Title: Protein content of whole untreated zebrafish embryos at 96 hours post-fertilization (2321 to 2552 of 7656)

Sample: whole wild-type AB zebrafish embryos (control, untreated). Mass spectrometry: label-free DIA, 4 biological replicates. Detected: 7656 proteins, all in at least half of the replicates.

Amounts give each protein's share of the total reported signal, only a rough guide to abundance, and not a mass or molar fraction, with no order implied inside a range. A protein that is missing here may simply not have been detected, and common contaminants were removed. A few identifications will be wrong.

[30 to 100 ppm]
• abcf3 – ATP-binding cassette sub-family F member 3
• ablim2 – Actin-binding LIM protein 2 isoform X1
• acaca – acetyl-CoA carboxylase
• ache – Acetylcholinesterase
• acot20 – Acyl-CoA thioesterase 20
• adam10 – ADAM metallopeptidase domain 10a
• adss2 – Adenylosuccinate synthetase isozyme 2
• Akp2 – Alkaline phosphatase
• akt1s1 – AKT1 substrate 1 (proline-rich)
• aldh3d1 – Aldehyde dehydrogenase
• aldh8a1 – 2-aminomuconic semialdehyde dehydrogenase
• ambpl – Protein AMBP
• anpepb – Aminopeptidase
• anxa3 – Annexin
• ap1b1 – AP complex subunit beta
• apip – Methylthioribulose-1-phosphate dehydratase
• arl15b – ADP-ribosylation factor-like 15b
• arsa – Arylsulfatase A precursor
• asah1 – ceramidase
• atp6v0a1b – V-type proton ATPase subunit a
• bcar1 – Breast cancer anti-estrogen resistance protein 1 isoform X1
• bin1 – Bridging integrator 1b
• bxdc2 – Ribosome biogenesis protein BRX1 homolog
• cadm2a – Cell adhesion molecule 2a isoform X1
• cadm4 – Cell adhesion molecule 4 isoform X1
• camk2d1 – Calcium/calmodulin-dependent protein kinase type II delta 1 chain
• caprin1 – Caprin-1
• cb523 – Bifunctional epoxide hydrolase 2
• cb536 – Calpain, small subunit 1 b
• cb945 – non-specific serine/threonine protein kinase
• cb948 – Lamin A
• ccdc124 – Coiled-coil domain-containing protein 124
• ccr6a – FGFR1 oncogene partner isoform X1
• chmp4c – Charged multivesicular body protein 4c
• chordc1 – Cysteine and histidine-rich domain-containing protein 1
• cisd2 – CDGSH iron-sulfur domain-containing protein 2
• cltcl1 – Clathrin heavy chain
• cpt1ab – carnitine O-palmitoyltransferase
• creb1 – Creb1 protein
• crmp1 – Dihydropyrimidinase-related protein 1 isoform X1
• ctnna2 – Catenin alpha-2 isoform X1
• cul3 – Cullin 3b
• cxadr – Coxsackievirus and adenovirus receptor homolog
• decr1 – 2,4-dienoyl-CoA reductase, mitochondrial
• dia1 – NADH-cytochrome b5 reductase
• dncli2 – Dynein light intermediate chain
• dock7 – Dedicator of cytokinesis protein 7 isoform X1
• drada – Adenosine deaminase RNA-specific
• ebna1bp2l – EBNA1 binding protein 2-like
• eif2s1l – Eukaryotic translation initiation factor 2 subunit 1
• emd – Emerin (Emery-Dreifuss muscular dystrophy)
• emg1 – Ribosomal RNA small subunit methyltransferase NEP1
• enah – Protein enabled homolog isoform X1
• erlin2 – Erlin-2
• fa03a05 – Beta-sarcoglycan
• fam21c – WASH complex subunit 2 isoform X1
• fam49b – Family with sequence similarity 49 member Ba
• fb34c06 – Ash2-like, histone lysine methyltransferase complex subunit
• fc38c03 – Replication timing regulatory factor 1
• fc64f01 – Serine/arginine repetitive matrix 1
• fc89f08 – mitogen-activated protein kinase
• fj16a03 – Uncharacterized protein LOC335475 precursor
• fj38b07 – Stathmin
• fj81f11 – Myosin Ic, paralog b
• fk20d10 – Small glutamine-rich tetratricopeptide repeat co-chaperone alpha
• fk65c10 – Sulfhydryl oxidase
• fk72d03 – Protein phosphatase methylesterase 1
• flii – Protein flightless-1 homolog
• frg1 – FSHD region gene 1
• g6pd – Glucose-6-phosphate 1-dehydrogenase
• GIPC – GAIP c-terminus interacting protein 1
• glg1a – Golgi apparatus protein 1
• gmppaa – Mannose-1-phosphate guanylyltransferase regulatory subunit alpha-A
• gnat2 – Cone transducin alpha subunit
• hacd3 – Very-long-chain (3R)-3-hydroxyacyl-CoA dehydratase
• heatr1 – HEAT repeat-containing protein 1
• hectd1 – E3 ubiquitin-protein ligase
• hgs – Hepatocyte growth factor-regulated tyrosine kinase substrate
• hook3 – Protein Hook homolog 3
• hrasl – -Ha-ras Harvey rat sarcoma viral oncogene homolog, like
• htt – Huntingtin isoform X1
• id:ibd1103 – Ribosomal protein S6 kinase
• ifi30 – Gamma-interferon-inducible lysosomal thiol reductase
• im:6908224 – 39S ribosomal protein L2, mitochondrial isoform X1
• im:6910498 – Low molecular weight phosphotyrosine protein phosphatase
• im:7150907 – Cytosol aminopeptidase
• impdh2 – Inosine-5'-monophosphate dehydrogenase 2
• ipo4 – Importin-4
• itgb4 – Integrin beta
• jam3b – Junctional adhesion molecule 3B
• khdrbs2 – KH domain-containing, RNA-binding, signal transduction-associated protein 2
• kif5ba – Kinesin-like protein
• lama5 – Laminin subunit alpha-5 isoform X1
• lamb1 – Laminin beta 1
• larp1b – La-related protein 1B isoform X1
• leng8 – Leukocyte receptor cluster member 8 homolog
• LOC100536119 – NAD-dependent protein deacylase sirtuin-5, mitochondrial
• LOC101884821 – Desmoplakin-like
• LOC107988037 – INO80 complex subunit E
• LOC108187081 – Protein GPR108-like
• LOC108191316 – Collagen alpha-3(VI) chain-like isoform X1
• mapre3b – Microtubule-associated protein RP/EB family member 3 isoform X1
• mcmbp – Mini-chromosome maintenance complex-binding protein
• mesd – LRP chaperone MESD
• mettl15 – Methyltransferase-like 15
• micos13 – MICOS complex subunit MIC13
• mllt4a – Afadin isoform X1
• mpp6 – MAGUK p55 subfamily member 6
• mrpl23 – Large ribosomal subunit protein uL23m
• mtdhb – Metadherin b
• ncana – Neurocan core protein
• nck1b – Cytoplasmic protein
• ncl1 – Nicalin
• negr1 – Neuronal growth regulator 1 isoform X1
• npl4 – NPL4 homolog, ubiquitin recognition factor
• nr2f1a – Nuclear receptor subfamily 2 group F member 1-A
• nup188 – Nucleoporin 188
• opa1 – Dynamin-like GTPase OPA1, mitochondrial
• parp14rs1 – Poly [ADP-ribose] polymerase
• pbrm1 – Polybromo 1, like isoform X1
• pbrm1l – Polybromo 1, like isoform X1
• pdcd11 – Protein RRP5 homolog
• pfkpa – ATP-dependent 6-phosphofructokinase
• phf3 – PHD finger protein 3
• phospho2 – Phosphatase, orphan 2
• pithd1 – PITH domain-containing protein 1
• piwil1 – Piwi-like protein 1
• pl10 – RNA helicase
• plpp3 – Phospholipid phosphatase 3
• plxna3 – Plexin A3
• pno1 – RNA-binding protein PNO1
• ppfia3 – Liprin-alpha-3 isoform X1
• prdm1b – Uncharacterized protein crybg2 isoform X1
• PTP-1B – Tyrosine-protein phosphatase non-receptor type
• ptpn1 – Tyrosine-protein phosphatase non-receptor type
• rho – Rhodopsin
• rnf20 – E3 ubiquitin protein ligase
• rnmt – mRNA cap guanine-N(7) methyltransferase
• ron – Potassium channel tetramerisation domain-containing 12.2
• rprd1b – Regulation of nuclear pre-mRNA domain-containing protein 1B isoform X1
• rrbp1 – Ribosome-binding protein 1
• rs1 – Retinoschisin 1a
• rsu1 – Ras suppressor protein 1 isoform X1
• scaf11 – Protein SCAF11 isoform X1
• scyl1 – N-terminal kinase-like protein
• sept8a – Septin-8-A
• septin3 – Neuronal-specific septin-3
• si:ch211-114c12.2 – Hi37
• si:ch211-12e1.4 – AFG3-like AAA ATPase 2
• si:ch211-222c22.9 – NOVA alternative-splicing regulator 1
• si:ch211-284b7.3 – CXXC motif containing zinc binding protein
• si:ch211-67f24.10 – L-2-hydroxyglutarate dehydrogenase
• si:ch73-131e21.5 – RAB1A, member RAS oncogene family a
• si:dkey-28b4.8 – Calcium-transporting ATPase
• si:dkeyp-94b4.1 – Supervillin isoform X1
• sirt2 – NAD-dependent protein deacetylase sirtuin-2
• skiv2l2 – Superkiller viralicidic activity 2-like 2
• slc12a2 – Solute carrier family 12 member 2
• smarcc2 – SWI/SNF complex subunit SMARCC2
• smurf2 – E3 ubiquitin-protein ligase SMURF2
• snrnp27 – U4/U6.U5 small nuclear ribonucleoprotein 27 kDa protein
• srpk1b – SRSF protein kinase 1b isoform X1
• srpk2 – SRSF protein kinase 2 isoform X3
• stag2b – Cohesin subunit SA
• sypl – Synaptophysin-like 2a
• tgm1l4 – Transglutaminase 1
• THO – THO complex subunit 2
• timm23 – Mitochondrial import inner membrane translocase subunit Tim23
• tnnt2e – Troponin T2e, cardiac isoform X1
• tollip – Toll-interacting protein
• tomm40 – Mitochondrial import receptor subunit TOM40 homolog isoform X1
• try – Cationic trypsin-3 precursor
• tssc4 – U5 small nuclear ribonucleoprotein TSSC4
• ttc38 – Tetratricopeptide repeat protein 38
• tyrp1a – 5,6-dihydroxyindole-2-carboxylic acid oxidase isoform X1
• uap1l1 – UDP-N-acetylhexosamine pyrophosphorylase-like protein 1
• ubap2b – Ubiquitin associated protein 2b isoform X1
• ube2d1 – Ubiquitin-conjugating enzyme E2 D1
• ube4b – Ubiquitin conjugation factor E4 B isoform X1
• ubr5 – E3 ubiquitin-protein ligase UBR5 isoform X1
• uggt2 – UDP-glucose:glycoprotein glucosyltransferase 2 isoform X1
• wdr11 – WD repeat-containing protein 11
• wdr91 – WD repeat-containing protein 91
• wu:fa10c06 – Cytochrome P450, family 20, subfamily A, polypeptide 1
• wu:fc07a05 – Ube2h protein
• wu:fj58b08 – DnaJ (Hsp40) homolog, subfamily C, member 7
• wu:fk48d01 – DNA-directed RNA polymerase II subunit RPB3
• xx:tdsubc_2f2 – Serine/threonine-protein phosphatase
• ywhag2 – 14-3-3 protein gamma-1
• zgc:100970 – 28S ribosomal protein S27, mitochondrial
• zgc:101592 – YTH domain-containing family protein
• zgc:101613 – Nap1l4b protein
• zgc:101719 – Dehydrogenase/reductase (SDR family) member 13a, duplicate 3
• zgc:103676 – Syndecan
• zgc:110013 – Large ribosomal subunit protein bL28m
• zgc:110385 – Plasminogen receptor (KT)
• zgc:110709 – Small ribosomal subunit protein mS25
• zgc:110731 – Endoplasmic reticulum transmembrane protein
• zgc:110762 – Apolipoprotein B mRNA editing enzyme, catalytic polypeptide-like 2a
• zgc:112014 – Protein TMED8 isoform X1
• zgc:112084 – Beta-hexosaminidase
• zgc:112471 – Peptidyl-prolyl cis-trans isomerase E
• zgc:123330 – Cytochrome b-c1 complex subunit 6
• zgc:136730 – Peptidyl-prolyl cis-trans isomerase
• zgc:153375 – Lectin, mannose-binding 2-like b
• zgc:153680 – 28S ribosomal protein S5, mitochondrial precursor
• zgc:163093 – 39S ribosomal protein S30, mitochondrial
• zgc:163126 – 28S ribosomal protein S21, mitochondrial
• zgc:165518 – Alpha-2-macroglobulin-like precursor
• zgc:194528 – Cytoplasmic FMR1-interacting protein
• zgc:55651 – Pleiotropic regulator 1
• zgc:55944 – Aspartyl aminopeptidase
• zgc:56092 – Phosphatidylinositol transfer protein beta isoform isoform 1
• zgc:56551 – Microfibrillar-associated protein 1
• zgc:63558 – Syntaxin 11b, tandem duplicate 1
• zgc:64169 – Serine/threonine-protein phosphatase
• zgc:73198 – NADH dehydrogenase [ubiquinone] flavoprotein 2, mitochondrial
• zgc:73351 – DNA polymerase epsilon subunit 3
• zgc:77051 – Phospholipid scramblase
• zgc:77363 – Growth hormone-inducible transmembrane protein
• zgc:77657 – Bifunctional UDP-N-acetylglucosamine 2-epimerase/N-acetylmannosamine kinase
• zgc:77820 – NADH dehydrogenase [ubiquinone] 1 beta subcomplex subunit 7
• zgc:85675 – Signal peptidase complex subunit 3
• zgc:86648 – Tropomodulin-2
• zgc:86841 – Prohibitin
• zgc:91996 – DNA repair protein XRCC1
• zgc:92144 – 3'(2'),5'-bisphosphate nucleotidase 1 isoform X1
• zgc:92746 – Signal recognition particle receptor subunit beta
• zgc:92765 – Solute carrier family 35 member F6
• zgc:92810 – Large ribosomal subunit protein mL46
• zmp:0000001167 – Protein phosphatase 1 regulatory subunit
• znf839 – Zinc finger protein 839